Title: Septin2 (Septin-2) in Rattus norvegicus

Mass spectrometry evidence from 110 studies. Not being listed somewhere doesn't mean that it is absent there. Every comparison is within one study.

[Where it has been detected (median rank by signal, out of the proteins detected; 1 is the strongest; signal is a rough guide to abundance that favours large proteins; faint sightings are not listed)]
* cardiac fibroblasts | rank 100 of 2800 (1 study)
* oligodendrocyte precursor cells | rank 120 of 3400 (1 study)
* neocortex | rank 180 of 3300 (1 study)
* Sertoli cells | rank 240 of 4400 (1 study)
* astrocytes | rank 180 of 2200 (2 studies, 170 to 180)
* bone marrow mesenchymal stromal cells | rank 360 of 7300 (1 study)
* C6 cells | rank 150 of 1100 (2 studies, 90 to 220)
* ovary | rank 260 of 2400 (1 study)
* spinal cord | rank 410 of 5500 (4 studies, 37 to 610)
* cardiomyocytes | rank 330 of 3500 (4 studies, 230 to 810)
* NR8383 cells | rank 360 of 3700 (2 studies, 260 to 450)
* visual cortex | rank 270 of 1900 (1 study)
* cerebellar white matter | rank 430 of 4900 (1 study)
* cardiomyocyte-neuron co-culture | rank 320 of 2500 (1 study)
* cultured neuronal cells | rank 520 of 6300 (1 study)
* atrial cardiomyocytes | rank 460 of 4400 (1 study)
* lateral septum | rank 440 of 3800 (1 study)
* lung | rank 510 of 5100 (3 studies, 340 to 870)
* colon | rank 310 of 1800 (1 study)
* trigeminal ganglion | rank 510 of 4800 (1 study)
* PC12 cells | rank 470 of 3600 (3 studies, 200 to 560)
* spinal dorsal horn | rank 340 of 1700 (1 study)
* NR8383 macrophages | rank 300 of 1300 (1 study)
* spleen | rank 430 of 2600 (1 study)
* cochlea | rank 400 of 2000 (1 study)
* hippocampus | rank 590 of 4400 (9 studies, middle half 420 to 660)
* heart ventricle | rank 440 of 2100 (1 study)
* medial amygdala | rank 640 of 4500 (1 study)
* spermatocytes | rank 630 of 4300 (1 study)
* RCS cells | rank 560 of 3400 (1 study)
* glomerulus | rank 780 of 6200 (1 study)
* thymus | rank 620 of 3800 (1 study)
* medial prefrontal cortex | rank 740 of 4500 (1 study)
* cerebellum molecular layer | rank 800 of 5100 (1 study)
* brain | rank 630 of 3000 (8 studies, middle half 520 to 820)
* nucleus accumbens | rank 900 of 5900 (2 studies, 550 to 1200)
* neurointermediate lobe of pituitary | rank 1100 of 7400 (2 studies, 950 to 1200)
* spermatids | rank 840 of 4200 (1 study)
* frontal cortex | rank 1000 of 5800 (2 studies, 960 to 1000)
* cortical neurons | rank 800 of 3300 (2 studies, 580 to 1000)
* liver microtissues | rank 430 of 880 (1 study)
* testis | rank 810 of 3000 (4 studies, 590 to 950)
* cerebral cortex | rank 940 of 3900 (1 study)
* retina | rank 400 of 690 (1 study)
* heart | rank 870 of 3100 (12 studies, middle half 700 to 1100)
* kidney | rank 990 of 4000 (6 studies, 740 to 1300)
* INS-1E cells | rank 1300 of 6300 (2 studies, 1300 to 1400)
* INS-1 cells | rank 1200 of 5000 (1 study)
* bronchoalveolar lavage fluid | rank 590 of 1100 (1 study)
* skeletal muscle | rank 940 of 2600 (2 studies, 800 to 1100)
* R28 cells | rank 1200 of 4200 (1 study)
* submandibular gland | rank 1400 of 4700 (1 study)
* right ventricle | rank 670 of 1000 (1 study)
* INS-1 832/13 cells | rank 1200 of 3200 (1 study)
* liver | rank 1300 of 3300 (12 studies, middle half 1100 to 1500)
* heart left ventricle | rank 1300 of 3300 (4 studies, 1000 to 2100)
* ependymal cells | rank 790 of 1100 (1 study)
* kidney tubules | rank 2000 of 5900 (1 study)
* prostate | rank 1600 of 3900 (1 study)
* primitive heart tube | rank 2500 of 7100 (1 study)
* primary hepatocytes | rank 1500 of 2200 (1 study)
* heart primordium | rank 2800 of 7200 (1 study)

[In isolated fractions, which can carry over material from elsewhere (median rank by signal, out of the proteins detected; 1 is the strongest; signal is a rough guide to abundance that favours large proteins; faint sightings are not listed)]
* hippocampus, synaptoneurosomes | rank 340 of 3800 (1 study)
* neonatal ventricular myocytes, culture medium | rank 160 of 620 (1 study)
* cultured neuronal cells, culture medium | rank 360 of 2900 (1 study)
* PC12 cells, culture medium | rank 290 of 1600 (2 studies, 220 to 350)
* prefrontal cortex, cytosol | rank 250 of 1200 (2 studies)
* cardiomyocytes, membranes and myofilaments | rank 290 of 1500 (1 study)
* frontal cortex, synaptosomes | rank 680 of 6700 (1 study)
* prefrontal cortex, synaptosomes | rank 360 of 1800 (1 study)
* striatum, membranes | rank 450 of 2400 (1 study)
* INS-1E cells, cytoplasm | rank 770 of 6800 (1 study)
* hippocampus, synaptosomes | rank 510 of 2100 (1 study)
* L6 myoblasts, membranes | rank 1700 of 6200 (1 study)

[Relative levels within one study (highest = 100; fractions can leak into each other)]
* lung 100, brain 98, spleen 68, testis 57, down to liver 26
* lung 100, testis 53, kidney 50, skeletal muscle 39
* brain 100, testis 59, kidney 54, liver 30
* fractions of INS-1E cells: cytoplasm 100, whole 40, nucleus 6, membranes 5

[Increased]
* 15 days vs day of myocardial infarction, untreated [heart tissue of rats]: 2.6× (n=3)
* 7-day myotubes vs undifferentiated myoblasts [membrane-enriched fraction of rat L6 myoblast cell line differentiated into myotubes]: 1.3× (n=3)

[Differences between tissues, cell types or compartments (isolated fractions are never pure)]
* brain vs liver [Rattus norvegicus]: 3.4× higher (n=3)
* cardiac fibroblasts vs cardiomyocytes [Rattus norvegicus]: 1.9× higher (n=3)
* defect callus with scaffold vs contralateral bone, non-diabetic rats, 21 days [femoral bone tissue of rats]: 1.4× higher (n=4)
* cytoplasm vs total lysate [Rattus norvegicus INS-1E cells]: 2× higher (n=3)
* membrane fraction vs total lysate [Rattus norvegicus INS-1E cells]: 10× lower (n=3)
* nucleus vs total lysate [Rattus norvegicus INS-1E cells]: 7.3× lower (n=3)
* kidney vs liver [Rattus norvegicus]: 1.8× higher (n=3)
* tubules vs glomeruli, after ex vivo perifusion [Rattus norvegicus]: 5.1× lower (n=3)
* liver vs brain [Rattus norvegicus]: 3.8× lower (n=8, technical repeats)
* lung vs kidney [Rattus norvegicus]: 1.9× higher (n=4)
* testis vs liver, both fresh frozen [Rattus norvegicus]: 2.5× higher (n=4)
* testis vs liver [Rattus norvegicus]: 2× higher (n=3)